**msi (FI20028p1) in Drosophila melanogaster**

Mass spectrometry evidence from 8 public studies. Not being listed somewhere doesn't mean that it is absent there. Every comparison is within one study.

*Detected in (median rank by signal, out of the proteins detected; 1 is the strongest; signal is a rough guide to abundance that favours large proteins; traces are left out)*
prepupa	no. 2800 of 6900 (1 study)
head	no. 2700 of 5300 (3 studies, 2500 to 2700)
testis	no. 3400 of 5700 (1 study)

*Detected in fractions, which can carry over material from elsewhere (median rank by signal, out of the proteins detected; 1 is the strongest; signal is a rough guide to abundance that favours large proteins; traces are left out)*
embryo, nucleus	no. 610 of 3600 (1 study)

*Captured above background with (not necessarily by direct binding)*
anti-GFP pull-downs from ovaries of transgenic Drosophila melanogaster flies | Hrp48-GFP pull-down vs GFP alone | quantified only in Hrp48 (n=3)
anti-GFP pull-downs from ovaries of transgenic Drosophila melanogaster flies | Nanos-GFP pull-down vs GFP alone | quantified only in Nanos (n=3)
nucleic acid affinity pull-downs from lysates of Drosophila melanogaster S2 cells | double-stranded ISD vs single-stranded ISD DNA | 5.2x (n=3)
nucleic acid affinity pull-downs from lysates of whole Drosophila melanogaster flies | 5' cap0 dsRNA vs 5' hydroxyl dsRNA | 2.5x (n=3)